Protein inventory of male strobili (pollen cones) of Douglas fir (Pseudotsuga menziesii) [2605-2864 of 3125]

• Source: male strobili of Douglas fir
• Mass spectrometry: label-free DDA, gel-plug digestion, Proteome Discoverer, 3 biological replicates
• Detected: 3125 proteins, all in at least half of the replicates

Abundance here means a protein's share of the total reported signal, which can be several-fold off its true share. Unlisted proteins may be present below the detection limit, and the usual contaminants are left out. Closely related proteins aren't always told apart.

probable ribose-5-phosphate isomerase 3, chloroplastic (PSME_00042626-RA): 18 ppm; zeaxanthin epoxidase, chloroplastic-like isoform X1 (PSME_00028832-RA): 18 ppm; coiled-coil domain-containing protein 25 (PSME_00001027-RA): 18 ppm, seen in 2 of 3; trehalose phosphate synthase (PSME_00051561-RA): 18 ppm; nephrocystin-3 (PSME_00029479-RA): 18 ppm; D-isomer specific 2-hydroxyacid dehydrogenase family protein isoform 2 (PSME_00030740-RA): 18 ppm; protein GDAP2 homolog (PSME_00002306-RA): 18 ppm; probable polygalacturonase (PSME_00040829-RA): 18 ppm, seen in 2 of 3; translation initiation factor eIF-2B subunit delta (PSME_00039947-RA): 18 ppm; cyclin-dependent kinase B1-1 (PSME_00009082-RA): 18 ppm; poly (PSME_00004308-RA): 18 ppm; heat shock 22K family protein (PSME_00027243-RA): 18 ppm; probable polyamine oxidase 5 (PSME_00048731-RA): 18 ppm; cyclic phosphodiesterase (PSME_00031100-RA): 18 ppm; heat-shock protein, putative (PSME_00008032-RA): 17 ppm; bifunctional epoxide hydrolase 2 (PSME_00007495-RA): 17 ppm; subtilisin-like protease SBT3.5 (PSME_00031660-RA): 17 ppm; alcohol dehydrogenase 3 (PSME_00016221-RA): 17 ppm; hyoscyamine 6-dioxygenase-like (PSME_00047660-RA): 17 ppm; serine/arginine-rich-splicing factor SR34 (PSME_00015867-RA): 17 ppm; Peroxidase 5 (PSME_00005113-RA): 17 ppm; lipoxygenase (PSME_00003703-RA): 17 ppm; Calmodulin-binding protein isoform 1 (PSME_00035741-RA): 17 ppm; threonine dehydratase biosynthetic, chloroplastic (PSME_00025338-RA): 17 ppm; 40S ribosomal protein S24-1 (PSME_00019619-RA): 17 ppm; rab proteins geranylgeranyltransferase component A 2 isoform X1 (PSME_00032160-RA): 17 ppm; glutathione S-transferase F10-like (PSME_00009635-RA): 17 ppm; eukaryotic translation initiation factor 4G-like (PSME_00004165-RA): 17 ppm; thioredoxin-like 2, chloroplastic (PSME_00046409-RA): 17 ppm; PSME_00050767-RA: 17 ppm, seen in 2 of 3.
antifungal protein ginkbilobin-2-like (PSME_00010042-RA): 17 ppm; chaperone protein ClpB1 (PSME_00000477-RA): 17 ppm; aconitate hydratase, cytoplasmic (PSME_00019346-RA): 17 ppm; protein SRG1-like (PSME_00049325-RA): 17 ppm; momilactone A synthase-like (PSME_00030167-RA): 17 ppm; NAD(P)-binding rossmann-fold protein (PSME_00004028-RA): 17 ppm; probable phosphoribosylformylglycinamidine synthase, chloroplastic/mitochondrial (PSME_00003586-RA): 17 ppm; coatomer subunit beta'-2 (PSME_00015327-RA): 16 ppm; 50S ribosomal protein L13, chloroplastic (PSME_00032222-RA): 16 ppm; putative 3,4-dihydroxy-2-butanone kinase isoform X1 (PSME_00010995-RA): 16 ppm, seen in 2 of 3; 40S ribosomal protein S24-1-like (PSME_00005358-RA): 16 ppm; germin-like protein subfamily 2 member 1 (PSME_00017404-RA): 16 ppm; metacaspase-9-like (PSME_00022548-RA): 16 ppm; Uncharacterized protein TCM_006229 (PSME_00037317-RA): 16 ppm; GDSL esterase/lipase At1g74460 (PSME_00015383-RA): 16 ppm; glucose-6-phosphate/phosphate translocator 2, chloroplastic-like (PSME_00025936-RA): 16 ppm; epoxide hydrolase 4-like isoform X2 (PSME_00045999-RA): 16 ppm; beta-glucosidase 24 isoform X2 (PSME_00011816-RA): 16 ppm, seen in 2 of 3; elongation factor G-2, mitochondrial (PSME_00000508-RA): 16 ppm; probable pectinesterase/pectinesterase inhibitor 51 (PSME_00008314-RA): 16 ppm; alpha-galactosidase (PSME_00005678-RA): 16 ppm; PSME_00026772-RA: 16 ppm; phosphoribulokinase, chloroplastic (PSME_00007880-RA): 16 ppm, seen in 2 of 3; UDP-glucose:glycoprotein glucosyltransferase (PSME_00003125-RA): 16 ppm; putative cell division cycle ATPase (PSME_00010463-RA): 16 ppm; pheophorbide a oxygenase, chloroplastic-like (PSME_00034966-RA): 16 ppm; probable phosphomevalonate kinase (PSME_00007088-RA): 16 ppm; cytochrome P450 77A3 (PSME_00014592-RA): 16 ppm; tryptophan--tRNA ligase, cytoplasmic (PSME_00001420-RA): 16 ppm; transcription factor BTF3 homolog 4 (PSME_00002570-RA): 16 ppm.
eukaryotic translation initiation factor 3 subunit M (PSME_00008384-RA): 16 ppm; caffeoyl-CoA O-methyltransferase (PSME_00006946-RA): 15 ppm; PSME_00011041-RA: 15 ppm; kinesin-13A (PSME_00012184-RA): 15 ppm; beta-D-xylosidase 4 (PSME_00042009-RA): 15 ppm; probable trans-2-enoyl-CoA reductase, mitochondrial (PSME_00015702-RA): 15 ppm; heparanase-like protein 3 (PSME_00002905-RA): 15 ppm; vacuolar protein sorting-associated protein 20 homolog 2-like (PSME_00020014-RA): 15 ppm; bifunctional dihydroflavonol 4-reductase/flavanone 4-reductase (PSME_00042689-RA): 15 ppm; actin (PSME_00025231-RA): 15 ppm; clustered mitochondria protein isoform X1 (PSME_00000579-RA): 15 ppm; heterogeneous nuclear ribonucleoprotein A2 homolog 1 (PSME_00041420-RA): 15 ppm; zeaxanthin epoxidase, chloroplastic isoform X3 (PSME_00041528-RA): 15 ppm; outer envelope protein 64, mitochondrial (PSME_00011738-RA): 15 ppm; peroxidase 4-like (PSME_00034191-RA): 15 ppm; GDSL esterase/lipase At4g01130-like (PSME_00007511-RA): 15 ppm, seen in 2 of 3; pyruvate decarboxylase 2 (PSME_00029234-RA): 15 ppm; uninformative (PSME_00008919-RA): 15 ppm; probable pectinesterase/pectinesterase inhibitor 34 (PSME_00033188-RA): 15 ppm; ras-related protein RABC1 (PSME_00042573-RA): 15 ppm; probable aldo-keto reductase 1-like (PSME_00007587-RA): 15 ppm; phytochrome-associated serine/threonine-protein phosphatase (PSME_00028437-RA): 15 ppm; serine racemase (PSME_00017673-RA): 15 ppm; beta-galactosidase-like (PSME_00017488-RA): 15 ppm, seen in 2 of 3; alcohol dehydrogenase-like 4 (PSME_00025526-RA): 15 ppm; benzyl alcohol O-benzoyltransferase (PSME_00044839-RA): 15 ppm; secreted protein (PSME_00045874-RA): 15 ppm; NAD(P)-binding Rossmann-fold superfamily protein isoform 1 (PSME_00000020-RA): 15 ppm; L-arabinokinase (PSME_00015277-RA): 15 ppm; senescence/dehydration-associated protein (PSME_00003381-RA): 15 ppm.
retinol dehydrogenase 12-like isoform X1 (PSME_00029181-RA): 15 ppm; cation diffusion facilitator family transporter (PSME_00011762-RA): 15 ppm; proteasome subunit alpha type-6 (PSME_00024378-RA): 15 ppm; peptide-N4-(N-acetyl-beta-glucosaminyl)asparagine amidase A-like isoform X2 (PSME_00030822-RA): 15 ppm; uninformative (PSME_00047839-RA): 15 ppm, seen in 2 of 3; deoxyhypusine synthase, putative (PSME_00006287-RA): 15 ppm; 1-Cys peroxiredoxin PER1 (PSME_00012250-RA): 15 ppm, seen in 2 of 3; coatomer subunit epsilon-1 (PSME_00035517-RA): 15 ppm; 60S ribosomal protein L7a (PSME_00011086-RA): 14 ppm; pectinesterase 31 (PSME_00029989-RA): 14 ppm; glycine-rich protein DOT1 (PSME_00007364-RA): 14 ppm; uninformative (PSME_00004314-RA): 14 ppm; peroxiredoxin-2F, mitochondrial isoform X1 (PSME_00048485-RA): 14 ppm, seen in 2 of 3; 2-methylene-furan-3-one reductase-like (PSME_00052788-RA): 14 ppm; small heat shock protein, chloroplastic (PSME_00011437-RA): 14 ppm; 60S ribosomal protein L15-1 (PSME_00051690-RA): 14 ppm, seen in 2 of 3; RNA-binding protein 47-like (PSME_00027127-RA): 14 ppm; Long-chain acyl-CoA synthetase 6 (PSME_00010391-RA): 14 ppm, seen in 2 of 3; FACT complex subunit SSRP1 (PSME_00015976-RA): 14 ppm; embryo-specific protein (PSME_00031047-RA): 14 ppm; protein notum homolog (PSME_00025197-RA): 14 ppm, seen in 2 of 3; Putative arsenical pump-driving ATPase (PSME_00047374-RA): 14 ppm; delta(24)-sterol reductase (PSME_00055611-RA): 14 ppm, seen in 2 of 3; stem-specific protein TSJT1-like (PSME_00027493-RA): 14 ppm, seen in 2 of 3; Uncharacterized protein isoform 1 (PSME_00044482-RA): 14 ppm; kinesin-13A-like (PSME_00014481-RA): 14 ppm; aspartic proteinase nepenthesin-1-like (PSME_00056511-RA): 14 ppm; argininosuccinate synthase, chloroplastic-like (PSME_00034015-RA): 14 ppm, seen in 2 of 3; GDSL esterase/lipase At5g03610 (PSME_00023871-RA): 14 ppm; mannan endo-1,4-beta-mannosidase 6 (PSME_00009478-RA): 14 ppm.
aldehyde dehydrogenase family 2 member C4 isoform X1 (PSME_00002710-RA): 14 ppm; glutathione S-transferase omega-like 2 (PSME_00031819-RA): 14 ppm; proline-rich receptor-like protein kinase PERK2 (PSME_00008761-RA): 14 ppm; photosystem II 47 kDa protein (chloroplast) (PSME_00014087-RA): 13 ppm; photosystem II stability/assembly factor HCF136, chloroplastic-like isoform X1 (PSME_00015956-RA): 13 ppm; LOW QUALITY PROTEIN: nudix hydrolase 3 (PSME_00035587-RA): 13 ppm; methylthioribose-1-phosphate isomerase (PSME_00006470-RA): 13 ppm; serine/threonine-protein phosphatase 6 regulatory ankyrin repeat subunit B-like (PSME_00055903-RA): 13 ppm; aspartic proteinase Asp1 (PSME_00014934-RA): 13 ppm; translation initiation factor eIF-2B subunit epsilon (PSME_00053050-RA): 13 ppm; feruloyl CoA ortho-hydroxylase 2-like (PSME_00044121-RA): 13 ppm; COP9 signalosome complex subunit 1 (PSME_00012888-RA): 13 ppm; BAG family molecular chaperone regulator 1 (PSME_00013308-RA): 13 ppm; Uncharacterized protein TCM_025858 (PSME_00019076-RA): 13 ppm; glucan endo-1,3-beta-glucosidase 3 isoform X2 (PSME_00027043-RA): 13 ppm; coatomer subunit beta-1 (PSME_00015393-RA): 13 ppm; zinc finger protein 622 isoform X1 (PSME_00018130-RA): 13 ppm; glutathione S-transferase L3-like isoform X1 (PSME_00000860-RA): 13 ppm; uninformative (PSME_00048325-RA): 13 ppm; glutathione S-transferase U17-like (PSME_00055362-RA): 13 ppm; extensin (PSME_00005463-RA): 13 ppm, seen in 2 of 3; CAS1_BOVIN: 13 ppm; citrin precursor (PSME_00025588-RA): 13 ppm; not_annotated (PSME_00048060-RA): 13 ppm; 7-deoxyloganetin glucosyltransferase (PSME_00021855-RA): 13 ppm; thioredoxin reductase 1 (PSME_00055856-RA): 13 ppm, seen in 2 of 3; histone-lysine N-methyltransferase SUVR2 (PSME_00004826-RA): 13 ppm, seen in 2 of 3; glutathione S-transferase U17 (PSME_00054486-RA): 13 ppm, seen in 2 of 3; hyoscyamine 6-dioxygenase-like (PSME_00023641-RA): 13 ppm, seen in 2 of 3; brefeldin A-inhibited guanine nucleotide-exchange protein 2 (PSME_00031685-RA): 13 ppm.
UDP-glycosyltransferase 86A1 (PSME_00014984-RA): 13 ppm; elongation factor G-2, mitochondrial (PSME_00000506-RA): 13 ppm; Uncharacterized protein isoform 2 (PSME_00033303-RA): 13 ppm; heat shock 22 kDa protein, mitochondrial isoform X1 (PSME_00037977-RA): 13 ppm; probable indole-3-acetic acid-amido synthetase GH3.5 (PSME_00056585-RA): 13 ppm; aspartic proteinase nepenthesin-1-like (PSME_00052836-RA): 13 ppm, seen in 2 of 3; strictosidine synthase 1-like (PSME_00029325-RA): 13 ppm; pyrophosphate-energized vacuolar membrane proton pump-like (PSME_00038982-RA): 13 ppm; high mobility group B protein 1-like (PSME_00001780-RA): 13 ppm; Uncharacterized protein isoform 2 (PSME_00044818-RA): 12 ppm; 50S ribosomal protein L6, chloroplastic-like (PSME_00056369-RA): 12 ppm; uninformative (PSME_00021338-RA): 12 ppm; caleosin isoform X1 (PSME_00040104-RA): 12 ppm; FAD synthase (PSME_00011871-RA): 12 ppm; probable xyloglucan endotransglucosylase/hydrolase protein 10 (PSME_00049876-RA): 12 ppm; actin-like isoform X1 (PSME_00011257-RA): 12 ppm; 17.6 kDa class I heat shock protein-like (PSME_00053179-RA): 12 ppm; N-alpha-acetyltransferase 15, NatA auxiliary subunit-like isoform X2 (PSME_00006922-RA): 12 ppm; probable galactinol--sucrose galactosyltransferase 2 (PSME_00005581-RA): 12 ppm; protein trichome birefringence-like 36 (PSME_00010598-RA): 12 ppm, seen in 2 of 3; uncharacterized oxidoreductase At4g09670 (PSME_00053185-RA): 12 ppm, seen in 2 of 3; Chloroplastic lipocalin (PSME_00049132-RA): 12 ppm; PSME_00013115-RA: 12 ppm, seen in 2 of 3; LRX1, putative (PSME_00023454-RA): 12 ppm; RNA-binding protein FUS (PSME_00036389-RA): 12 ppm, seen in 2 of 3; linoleate 13S-lipoxygenase 2-1, chloroplastic-like, partial (PSME_00024453-RA): 12 ppm, seen in 2 of 3; WD repeat and HMG-box DNA-binding protein 1 (PSME_00001102-RA): 12 ppm, seen in 2 of 3; L-ascorbate oxidase homolog isoform X1 (PSME_00000925-RA): 12 ppm; putative protease Do-like 14 (PSME_00000598-RA): 12 ppm; AP-4 complex subunit mu, partial (PSME_00034743-RA): 12 ppm.
exocyst complex component EXO70A1 (PSME_00001632-RA): 12 ppm; not_annotated (PSME_00036992-RA): 12 ppm; prosaposin-like isoform X1 (PSME_00001643-RA): 12 ppm; bark storage protein A (PSME_00020902-RA): 12 ppm; cationic peroxidase 1-like (PSME_00047559-RA): 12 ppm; 4-hydroxy-3-methylbut-2-enyl diphosphate reductase, chloroplastic-like (PSME_00002410-RA): 12 ppm; CCR4-NOT transcription complex subunit 1-like (PSME_00003289-RA): 12 ppm, seen in 2 of 3; ATPase 10, plasma membrane-type (PSME_00014395-RA): 12 ppm, seen in 2 of 3; mannosyl-oligosaccharide 1,2-alpha-mannosidase MNS1 isoform X1 (PSME_00004036-RA): 12 ppm; protease Do-like 9 (PSME_00010872-RA): 12 ppm, seen in 2 of 3; senescence-associated carboxylesterase 101 (PSME_00031144-RA): 12 ppm, seen in 2 of 3; UDP-glycosyltransferase 73D1-like (PSME_00056562-RA): 12 ppm; DEAD-box ATP-dependent RNA helicase 24-like (PSME_00046222-RA): 12 ppm; YTH domain-containing family protein 2 (PSME_00014883-RA): 11 ppm; GMP synthase (PSME_00001826-RA): 11 ppm; wall-associated receptor kinase-like 10 (PSME_00050554-RA): 11 ppm; glutathione S-transferase (PSME_00009636-RA): 11 ppm; serine/threonine-protein phosphatase PP1 isoform X1 (PSME_00034584-RA): 11 ppm, seen in 2 of 3; galactose oxidase-like (PSME_00051954-RA): 11 ppm; cytosolic aldehyde dehydrogenase (PSME_00019729-RA): 11 ppm; linoleate 9S-lipoxygenase 5, chloroplastic-like isoform X2 (PSME_00046203-RA): 11 ppm; peptidyl-prolyl cis-trans isomerase CYP28, chloroplastic isoform X1 (PSME_00048425-RA): 11 ppm; serine decarboxylase-like (PSME_00046790-RA): 11 ppm; BAG family molecular chaperone regulator 7-like (PSME_00037936-RA): 11 ppm; ketol-acid reductoisomerase, chloroplast precursor, putative (PSME_00027399-RA): 11 ppm; protein LSM12 homolog A-like (PSME_00044760-RA): 11 ppm; LOW QUALITY PROTEIN: probable nucleoredoxin 1 (PSME_00019907-RA): 11 ppm; 3-dehydroquinate synthase, chloroplastic-like (PSME_00027808-RA): 11 ppm; K1H5_HUMAN: 11 ppm, seen in 2 of 3; lipoxygenase isoform X1 (PSME_00018807-RA): 11 ppm.
transportin-1-like isoform X2 (PSME_00015997-RA): 11 ppm; Uncharacterized protein isoform 1 (PSME_00046317-RA): 11 ppm; protein transport protein Sec24-like At4g32640 isoform X2 (PSME_00013998-RA): 11 ppm; alpha-dioxygenase 1-like (PSME_00014323-RA): 11 ppm, seen in 2 of 3; (R,S)-reticuline 7-O-methyltransferase (PSME_00008876-RA): 11 ppm; Asparagine synthetase 3 isoform 3 (PSME_00005603-RA): 11 ppm, seen in 2 of 3; Cell division cycle protein 48 (PSME_00027633-RA): 11 ppm; peroxidase 56-like, partial (PSME_00049980-RA): 11 ppm; Uncharacterized protein isoform 2 (PSME_00053489-RA): 11 ppm; laccase-12 (PSME_00010271-RA): 11 ppm; thioredoxin-like protein AAED1, chloroplastic isoform X1 (PSME_00001370-RA): 11 ppm; eukaryotic translation elongation factor, putative (PSME_00056021-RA): 11 ppm, seen in 2 of 3; thaumatin-like protein (PSME_00016087-RA): 10 ppm; splicing factor U2af large subunit A isoform X3 (PSME_00017572-RA): 10 ppm, seen in 2 of 3; U-box domain-containing protein 4 (PSME_00003765-RA): 10 ppm; glycogen phosphorylase 1 (PSME_00045246-RA): 10 ppm; putative lysozyme-like protein (PSME_00037695-RA): 10 ppm, seen in 2 of 3; Fe superoxide dismutase 2 isoform 2, partial (PSME_00035744-RA): 10 ppm; clustered mitochondria protein-like isoform X2 (PSME_00000580-RA): 10 ppm; acyl-CoA-binding domain-containing protein 4 (PSME_00010716-RA): 10 ppm; double-stranded RNA-binding protein 1-like (PSME_00002310-RA): 10 ppm; folic acid synthesis protein fol1-like isoform X3 (PSME_00029555-RA): 10 ppm; light-regulated protein (PSME_00049784-RA): 10 ppm; 2-oxoglutarate dehydrogenase, mitochondrial-like (PSME_00013096-RA): 10 ppm; small heat shock protein, chloroplastic (PSME_00027244-RA): 10 ppm, seen in 2 of 3; dipeptidyl-peptidase 5-like (PSME_00025376-RA): 10 ppm; Uncharacterized protein isoform 2 (PSME_00000878-RA): 10 ppm; putative transcription elongation factor SPT5 homolog 1 (PSME_00000529-RA): 10 ppm; PSME_00006330-RA: 9.9 ppm; Phosphosulfolactate synthase (PSME_00031220-RA): 9.9 ppm.
RNA-binding protein 39 (PSME_00028086-RA): 9.9 ppm; 7-deoxyloganetin glucosyltransferase (PSME_00018818-RA): 9.9 ppm, seen in 2 of 3; serine/threonine-protein kinase HT1 (PSME_00013340-RA): 9.9 ppm; ribulose-1,5 bisphosphate carboxylase/oxygenase large subunit N-methyltransferase, chloroplastic (PSME_00039623-RA): 9.8 ppm; methylcrotonoyl-CoA carboxylase subunit alpha, mitochondrial-like (PSME_00006031-RA): 9.8 ppm; LIM domain-containing protein WLIM1 isoform X1 (PSME_00013768-RA): 9.8 ppm, seen in 2 of 3; ubiquitin carboxyl-terminal hydrolase 13 isoform X1 (PSME_00006860-RA): 9.8 ppm, seen in 2 of 3; linoleate 13S-lipoxygenase 3-1, chloroplastic-like (PSME_00035873-RA): 9.8 ppm; probable receptor protein kinase TMK1 (PSME_00054912-RA): 9.8 ppm; protein EARLY RESPONSIVE TO DEHYDRATION 15-like (PSME_00031210-RA): 9.7 ppm; histone H2B (PSME_00009433-RA): 9.7 ppm; probable pectinesterase/pectinesterase inhibitor 51 (PSME_00008316-RA): 9.6 ppm; primary amine oxidase (PSME_00039516-RA): 9.6 ppm, seen in 2 of 3; late embryogenesis abundant protein EMB564-like (PSME_00035361-RA): 9.6 ppm, seen in 2 of 3; UDP-glycosyltransferase 85A2-like (PSME_00039344-RA): 9.6 ppm; PSME_00027428-RA: 9.5 ppm; guanylate-binding protein 5 (PSME_00020212-RA): 9.5 ppm; short-chain dehydrogenase reductase 2a-like (PSME_00002674-RA): 9.5 ppm; intracellular hyaluronan-binding protein 4 isoform X1 (PSME_00002506-RA): 9.3 ppm; purple acid phosphatase 23 isoform X2 (PSME_00023140-RA): 9.3 ppm.